## Metabolites identified in cell extracts of the diatom Pseudo-nitzschia australis

Cultured cells of the marine diatom Pseudo-nitzschia australis were extracted with 20% methanol. The extract was desalted and concentrated on a solid-phase resin, then analysed by untargeted liquid chromatography–tandem mass spectrometry in positive ion mode. Compounds were named by matching their fragment spectra to reference libraries, so the list is short and leaves out most major metabolites. Several Pseudo-nitzschia species produce domoic acid, a neurotoxin responsible for amnesic shellfish poisoning.

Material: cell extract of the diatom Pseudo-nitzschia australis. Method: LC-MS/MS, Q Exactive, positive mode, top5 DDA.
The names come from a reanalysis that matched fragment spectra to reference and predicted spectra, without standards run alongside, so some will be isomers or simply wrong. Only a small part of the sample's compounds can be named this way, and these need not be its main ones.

- Asp-Phe
- Asparaginyl-phenylalanine
- Domoic acid
- Gly-Tyr
- Glycyl-phenylalanine
- Loliolide

Domoic acid was identified, which fits the known toxin production of P. australis. Loliolide is a common breakdown product of carotenoids such as fucoxanthin, the main light-harvesting pigment of diatoms. The remaining identifications are small dipeptides, most likely from protein turnover.